## KIRREL – Kin of IRRE-like protein 1, Gallus gallus

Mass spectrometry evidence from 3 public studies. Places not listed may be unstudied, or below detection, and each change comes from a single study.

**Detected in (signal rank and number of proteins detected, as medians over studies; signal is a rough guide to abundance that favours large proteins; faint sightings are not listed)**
- embryonic fibroblasts  rank 1600 of 2300 (1 study)
- chondrogenic micromass culture  rank 3700 of 5900 (1 study)

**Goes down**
- chondrogenic micromass cultures from chicken embryonic limb bud chondroprogenitor cells; day 15 vs day 1 of chondrogenic culture: 2-fold (n=3)

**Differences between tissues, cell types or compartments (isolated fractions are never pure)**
- Gallus gallus embryo cells; migrasomes (collagen) vs cell body: 3-fold higher (n=3)